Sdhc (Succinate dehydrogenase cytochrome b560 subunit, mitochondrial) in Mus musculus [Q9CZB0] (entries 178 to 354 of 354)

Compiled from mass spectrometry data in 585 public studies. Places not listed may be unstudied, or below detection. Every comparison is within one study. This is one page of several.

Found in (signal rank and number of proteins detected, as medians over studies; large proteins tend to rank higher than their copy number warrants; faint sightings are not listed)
- femur	rank 2900 of 6200 (1 study)
- tenocytes	rank 2900 of 6200 (1 study)
- macrophages	rank 2700 of 5500 (2 studies, 2200 to 3200)
- spleen B cells	rank 2800 of 5900 (2 studies, 2300 to 3400)
- embryonic cerebral cortex	rank 2900 of 6200 (2 studies, 2100 to 3700)
- somites	rank 3200 of 7500 (1 study)
- embryonic stem cells	rank 2600 of 5000 (13 studies, middle half 1800 to 3400)
- NCU10K cells	rank 2300 of 3600 (1 study)
- hippocampal graft (Homo sapiens with Mus musculus)	rank 3300 of 7600 (1 study)
- J774A.1 cells	rank 3000 of 5900 (1 study)
- MII oocytes	rank 2800 of 5200 (2 studies, 2100 to 3500)
- granulosa cells	rank 2200 of 3200 (1 study)
- MutuDC cells	rank 3100 of 6400 (1 study)
- pericytes	rank 2800 of 5000 (1 study)
- CLU177 cells	rank 2500 of 4100 (1 study)
- late 2-cell embryo	rank 2900 of 5200 (2 studies, 2100 to 3600)
- B16 cells	rank 3000 of 5600 (1 study)
- LLC cells	rank 2900 of 5500 (1 study)
- lymph node T cells	rank 3300 of 7000 (1 study)
- fibroblasts	rank 3200 of 6400 (2 studies, 3100 to 3300)
- NIH-3T3 cells	rank 2600 of 4300 (3 studies, 1900 to 2900)
- B cells	rank 3300 of 6800 (2 studies, 2200 to 4500)
- cortical cultures (Mus musculus with Human alphaherpesvirus 1)	rank 2600 of 4100 (1 study)
- cortical cultures	rank 2600 of 4200 (1 study)
- sciatic nerve	rank 2800 of 4500 (3 studies, 1600 to 3000)
- muscle stem cells	rank 3200 of 5900 (2 studies, 2700 to 3600)
- cytotoxic T cells	rank 3300 of 6400 (4 studies, 2800 to 3600)
- embryo	rank 3100 of 5400 (2 studies, 2800 to 3300)
- cancer-associated fibroblasts	rank 3100 of 5500 (1 study)
- bone marrow neutrophils	rank 2800 of 4100 (2 studies)
- RAW264.7 cells	rank 3100 of 5300 (3 studies, 1400 to 3400)
- thalamus	rank 4100 of 8800 (1 study)
- naive CD8+ T cells	rank 2800 of 4300 (1 study)
- ML-1 cells	rank 3700 of 7000 (1 study)
- pancreatic cancer organoids	rank 3200 of 5100 (1 study)
- diaphragm	rank 3600 of 6100 (1 study)
- T cells	rank 3800 of 6800 (2 studies, 3800 to 3900)
- lung adenocarcinoma cells	rank 3500 of 5500 (1 study)
- liver sinusoidal endothelial cells	rank 3800 of 6500 (1 study)
- posterior presomitic mesoderm	rank 4100 of 7400 (1 study)
- BMA3.1A7 cells	rank 3600 of 5500 (1 study)
- lung fibroblasts	rank 4100 of 7100 (1 study)
- B16-F10 cells	rank 5000 of 7400 (1 study)

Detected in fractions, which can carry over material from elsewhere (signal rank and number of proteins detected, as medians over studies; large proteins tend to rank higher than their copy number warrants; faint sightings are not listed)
- brown adipocytes, mitochondria	rank 100 of 3200 (1 study)
- testis, extracellular vesicles	rank 50 of 500 (1 study)
- heart, membranes	rank 210 of 2700 (1 study)
- heart, mitochondria	rank 170 of 1100 (9 studies, middle half 120 to 190)
- mesothelial cells, membranes	rank 440 of 6000 (1 study)
- hippocampus, synaptosomes	rank 460 of 5600 (2 studies, 430 to 490)
- brown adipose tissue, mitochondria	rank 230 of 1300 (4 studies, 160 to 560)
- bone marrow, membranes	rank 610 of 8500 (1 study)
- cerebral cortex, synaptosomes	rank 600 of 8100 (1 study)
- kidney, extracted fraction	rank 330 of 2300 (1 study)
- GT1-7 cells, light organelle pellet	rank 410 of 3500 (1 study)
- heart, integral membranes	rank 240 of 1100 (1 study)
- kidney tubular epithelial cells, mitochondria	rank 330 of 1400 (1 study)
- brain and spinal cord, myelin	rank 620 of 4400 (1 study)
- brain, mitochondria	rank 430 of 2100 (2 studies, 180 to 680)
- cortical neuron soma, soma	rank 810 of 5800 (1 study)
- striatum, synaptic membranes	rank 590 of 3000 (1 study)
- synaptosomes	rank 640 of 3000 (1 study)
- liver, cytoplasm	rank 950 of 6600 (1 study)
- GT1-7 cells, mitochondria	rank 690 of 3400 (1 study)
- tail tendon, soluble fraction	rank 630 of 2600 (1 study)
- liver, membranes	rank 800 of 3500 (1 study)
- liver, mitochondria	rank 680 of 2400 (3 studies, 360 to 730)
- cortical neuron neurites, neurites	rank 950 of 4500 (1 study)
- frontal cortex, synaptosomes	rank 840 of 3000 (1 study)
- hepatic stellate cells, membranes	rank 1000 of 3900 (1 study)
- kidney, nuclear extract	rank 1400 of 7200 (1 study)
- striatum, synaptosomes	rank 1500 of 7800 (1 study)
- embryonic stem cells, nucleus	rank 1400 of 6700 (1 study)
- inferior colliculus, synaptosome-enriched P2 fraction	rank 1200 of 4700 (1 study)
- embryonic stem cells, nuclear extract	rank 1100 of 3800 (1 study)
- small intestinal epithelial cells, membranes	rank 1400 of 6400 (1 study)
- C2C12 cells, cytoplasm	rank 1500 of 6900 (1 study)
- liver, nuclear extract	rank 1600 of 6500 (1 study)

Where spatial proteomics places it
- mitochondrion	liver, E14TG2a cells

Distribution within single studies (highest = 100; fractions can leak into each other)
- heart mitochondria 100, brown adipose tissue mitochondria 61, kidney mitochondria 54, liver mitochondria 48
- kidney 100, lung 26, spleen 12, thymus 12
- BV-2 cells 100, cultured microglia 83, microglia 39
- liver 100, kidney 61, brain 26
- heart 100, brain 44, kidney 39, large intestine 37, down to bone marrow 7
- dorsal spinal cord 100, dorsal root ganglion 51, paw skin 22, sciatic nerve 12
- fractions of neural stem cells: whole 100, nucleus 58, cytosol 29
- anterior presomitic mesoderm 100, somites 93, posterior presomitic mesoderm 42
- fractions of 4T1 cells: motile vesicles 100, 2800 g pellet 83, blebbisomes 51, large extracellular vesicles 14, down to small extracellular vesicles 1

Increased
- brain of C57BL/6J mice | 4 weeks vs 1 week of age | 1.7× (n=9)
- C2C12 mouse myoblast cells | Zbed6 knockout vs wild type | 1.7×
- mouse embryonic stem cell-derived gastruloids | 96 h vs 0 h | 1.5× (n=3)
- mouse embryonic stem cell-derived gastruloids | 120 h vs 0 h | 2.3× (n=3)
- Percoll-purified mitochondria from hearts of mice | Polrmt knockout vs control | 1.7× (n=9)
- mini-gut organoids grown from mouse Lgr5+ intestinal stem cells in Matrigel | differentiated enterocyte-like state (Wnt inhibition with IWP-2) vs crypt-like state (Wnt stimulation with CHIR99021) | 1.5× (n=3)
- mini-gut organoids grown in Matrigel from mouse Lgr5+ intestinal stem cells | differentiated (Wnt inhibition, IWP-2) vs crypt-like (Wnt stimulation, CHIR99021) | 1.5× (n=3)
- kidney of C57BL/6J mice | 4 weeks vs 1 week of age | 3.1× (n=10)
- liver tissue of adult male C57BL/6N mice on a chow diet | IMT vs vehicle, both on a chow diet | 1.7× (n=3)
- liver tissue of adult male C57BL/6N mice on a high-fat diet | IMT vs vehicle, both on a high-fat diet | 1.9× (n=3)
- ultrapure mitochondria isolated from liver of adult male C57BL/6N mice on a chow diet | IMT vs vehicle, both on a chow diet | 2.2× (n=3)
- ultrapure mitochondria isolated from liver of adult male C57BL/6N mice on a high-fat diet | IMT vs vehicle, both on a high-fat diet | 2.1× (n=3)
- liver of C57BL/6J mice | 4 weeks vs 1 week of age | 1.8× (n=10)
- cultured primary mouse mast cells | IgE, IL-4 and IL-33 vs untreated | 1.7× (n=4)
- allograft tumors of mouse melanoma cells grown in C57BL/6 mice | Ndufs4 knockout vs non-targeting control | 1.6× (n=4)
- primary hepatocytes isolated from liver of adult male C57BL/6NTac mice and 2D-cultured vs liver of adult male C57BL/6NTac mice | 24 h 2D culture of primary hepatocytes vs whole liver | 2.5× (n=8)
- sorted male germ cells from mouse testis | zygotene vs leptotene spermatocytes | 2.8× (n=3)
- sorted male germ cells from mouse testis | early diplotene vs late pachytene spermatocytes | 1.7× (n=3)
- subcutaneous white adipose tissue of male C57BL/6J mice | cold (5 °C) vs thermoneutral (30 °C), 3 weeks | 3.7× (n=5)
- triceps muscle of mice | exercise training vs sedentary | 1.7× (n=5)

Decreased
- 3T3-L1 adipocytes differentiated in culture | Lactobacillus reuteri lysate vs untreated, day 8 of differentiation | 2.5× (n=4)
- primary B cells from mouse lymph nodes | activated vs naive | 2.4× (n=3)
- B cells purified from lymph nodes of adult C57BL/6 mice | anti-CD40 + IL-4 (40 h) vs naive | 2.2× (n=3)
- B cells purified from lymph nodes of adult C57BL/6 mice | anti-IgM + IL-4 (40 h) vs naive | 1.9× (n=3)
- decellularized extracellular matrix of colon from mice | DSS colitis day 10 vs healthy | 2.5× (n=5)
- isolated colonic epithelial cells of mice | Citrobacter rodentium infection (14 days) vs uninfected, in epithelial Dhps-deleted mice | 1.8× (n=3)
- EpCAM+ colonic epithelial cells sorted from distal colon of C57BL/6 mice | wild-type C. rodentium-attached cells (6 dpi) vs uninfected | 1.6× (n=3)
- EpCAM+ colonic epithelial cells sorted from distal colon of C57BL/6 mice | CRM12 C. rodentium-attached cells (6 dpi) vs uninfected | 1.6× (n=3)
- in vitro activated cytotoxic T lymphocytes from mouse, maintained in IL-2 | Usp30 knockout vs wild type, IL-2 maintained | 5.6× (n=4)
- in vitro activated cytotoxic T lymphocytes from mouse, maintained in IL-2 | Usp30 knockout vs wild type, both restimulated with anti-CD3 for 4.5 h | 5.1× (n=4)
- in vitro activated cytotoxic T lymphocytes from mouse, maintained in IL-2 | Usp30 knockout vs wild type, both restimulated with anti-CD3 for 4.5 h plus cycloheximide | 7.1× (n=4)
- mouse E14Tg2a embryonic stem cells | serum/LIF steady state vs 2iL ground state | 2.3× (n=3)
- mouse E14Tg2a embryonic stem cells | 2iL to serum/LIF for 1 day vs 2iL | 1.8× (n=3)
- mouse E14Tg2a embryonic stem cells | 2iL to serum/LIF for 3 days vs 2iL | 2.3× (n=3)
- mouse E14Tg2a embryonic stem cells | 2iL to serum/LIF for 7 days vs 2iL | 1.8× (n=3)
- epididymal visceral white adipose tissue of mice | 8 weeks high-fat diet vs 8 weeks regular chow | 3.1× (n=5)
- epididymal visceral white adipose tissue of mice | 4 weeks high-fat diet then 4 weeks chow vs 8 weeks regular chow | 3.8× (n=5)
- mouse embryonic stem cell-derived gastruloids | 48 h vs 0 h | 1.6× (n=3)
- medium conditioned for 24 h by gonadal white adipose tissue adipocytes from high-fat-diet-fed mice | medium from Atg7 knockout adipocytes vs medium from wild type adipocytes, both on high-fat diet | 1.8× (n=4)
- heart tissue of mice | heterozygous Chchd10 mutant knock-in vs wild type | 2.1× (n=4)
- heart tissue of mice | Barth syndrome model vs wild type, both given solvent | 2.1× (n=3)
- immortalized adult-derived mouse microglial (IMG) cells | LPS (24 h) vs untreated, in wild type cells | 1.8× (n=3)
- immortalized adult-derived mouse microglial (IMG) cells | LPS (24 h) vs untreated, in Kdm5b knockout cells | 1.7× (n=3)
- immortalized mouse macrophages (wild type) | LPS (24 h) vs untreated | 2.6× (n=3)
- immortalized mouse macrophages with CRISPR MARCKS knockout | LPS (24 h) vs untreated, in MARCKS knockout cells | 2.3× (n=3)
- intestinal epithelial cells isolated from the colon of mice | wild-type Citrobacter rodentium infection vs uninfected | 1.5× (n=2)
- kidney of adult mice | unilateral ureteral obstruction vs sham operation | 5.4× (n=5)
- kidney of mice with hepatocyte-specific Uox deletion and control mice | liver-specific Uox knockout vs control | 1.5× (n=6)
- liver of C57BL/6N-background mice | Apc/Smad4 intestinal cancer cachexia vs wild-type littermates, males | 1.4× (n=2)
- liver of mice | advanced NASH (fibrotic) vs normal | 1.7× (n=8)
- cytoplasmic fraction of livers from 3-month-old C57BL/6 mice | hepatocyte-specific Atg7 knockout vs control | 1.7×
- mouse macrophages in culture | Neisseria OMVs (50 µg/mL, 24 h) vs PBS | 1.9× (n=3)
- oocytes isolated from mouse ovaries | postnatal day 5 vs day 2 | 5.1× (n=6)
- RAW264.7-Dox-Cas9 mouse macrophage cells with Cas9 induced by doxycycline | LPS vs untreated, in ROSA control knockout cells | 2.6× (n=3)
- right ventricle of mice | Pkp2 conditional knockout vs control | 1.3× (n=5)
- sorted male germ cells from mouse testis | round spermatids vs late diplotene spermatocytes | 1.6× (n=3)
- sperm from the cauda epididymis of 8-week-old male mice | Tmem232 knockout vs wild type | 1.7× (n=3)
- superior mesenteric artery of 14-week-old mice | smooth muscle-specific LRP1 knockout vs wild type | 1.9× (n=4)
- visceral white adipose tissue of adult male C57BL/6 mice | high-fat diet vs control diet | 2× (n=6)
- visceral white adipose tissue of adult male C57BL/6 mice | high-fat diet in low responders vs control diet | 1.9× (n=6)

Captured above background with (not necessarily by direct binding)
- streptavidin pull-downs of biotinylated proteins from isolated cortical blood vessels of adult mice with astrocyte-specific AAV expression | astrocyte TurboID endfoot pull-down vs tdTomato control pull-down, both LPS-injected | quantified only in TurboID LPS (n=3)
- streptavidin pull-downs of biotinylated proteins from mouse cortical neurons | Homer1 turboID vs cytosolic turboID | 2.8× (n=2)
- biotin-phenol proximity-labeled streptavidin pull-downs from AAV-infected primary mouse cortical neurons | APEX2-CDK3 proximity labeling vs control AAV | 4.8× (n=3)
- anti-DBT immunoprecipitates from heart lysates of mice | DBT antibody IP vs IgG IP, wild-type mice | quantified only in DBT IP WT (n=3)
- biotinylated proteins captured from hippocampal CA1 pyramidal neurons of mice | PSD95 intrabody-TurboID vs control TurboID, wild-type mice, 1 month | 2.9× (n=4)
- biotinylated proteins captured from hippocampal CA1 pyramidal neurons of mice | PSD95 intrabody-TurboID vs control TurboID, AppNL-G-F mice, 1 month | 2.9× (n=4)
- phagosome lumen proximity-labeling pull-downs from immortalized mouse bone marrow-derived macrophages | HRP-coated E. coli phagosome labeling vs unlabeled E. coli control | quantified only in HRP E. coli (n=3)
- streptavidin pull-downs of mitochondrial proximity-labeled proteins from dissociated kidney cells of healthy C57BL/6 mice | photocatalyst CAT-S labeling vs no-catalyst control | 3× (n=3)
- streptavidin enrichments from pieces of mouse liver incubated with clickable probes | probe 3aa-labelled enrichment vs no-probe control | 2.5× (n=6)
- anti-FLAG pull-downs from crude mitochondria of liver of 13-week-old mice | Tfam-FLAG vs wild-type anti-FLAG pull-down, low-salt buffer | quantified only in FLAG low salt (n=4)

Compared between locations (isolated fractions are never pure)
- extracellular vesicles from mouse 4T1 breast cancer cells | MoVes vs small EVs | 130× higher (n=3)
- extracellular vesicles from mouse 4T1 breast cancer cells | MoVes vs large EVs | 5.8× higher (n=3)
- Mus musculus | dorsal spinal cord vs dorsal root ganglia | 1.9× higher (n=6)
- Mus musculus mitochondria | heart vs brown adipose tissue | 1.8× higher (n=5)
- Mus musculus | kidney vs brain | 2.3× higher (n=2)
- heart tissue of mice | left atrium vs left ventricle | 1.8× lower (n=3)
- Mus musculus mitochondria | liver vs heart | 2× lower (n=5)
- hepatocytes sorted by CD73 and E-cadherin from mouse liver | lobule layer 8 vs lobule layer 1 | 1.8× higher (n=5)
- Mus musculus | liver vs brain | 3.8× higher (n=2)
- Mus musculus | lung vs kidney | 4.1× lower (n=3)
- Mus musculus nuclear extract | lung vs liver, ZT7 | 1.6× lower (n=3)
- Mus musculus nuclear extract | lung vs liver, ZT10 | 4.7× lower (n=3)
- mouse neural stem cells | nucleus vs whole cell input | 1.7× lower (n=4)
- mouse neural stem cells | nucleus vs cytosol | 1.7× higher (n=4)
- Mus musculus | outer nuclear layer vs photoreceptor segments, in control mice | 28× lower (n=6)
- myosin-heavy-chain-immunolabeled, laser-microdissected skeletal muscle fibers from soleus and tibialis anterior of wild-type mice | type IIx vs type I fibers | 1.7× higher (n=13)
- myosin-heavy-chain-immunolabeled, laser-microdissected skeletal muscle fibers from soleus and tibialis anterior of wild-type mice | type IIx vs type IIb fibers | 2.5× higher (n=13)
- Mus musculus | epithelial cell-enriched fraction vs whole jejunum tissue | 1.9× higher (n=9)
- Mus musculus T-cell blasts | TIS vs parental cell lysate | quantified only in CD8 T cells (n=3)
- Mus musculus T-cell blasts | exosomes vs parental cell lysate | quantified only in CD8 T cells (n=3)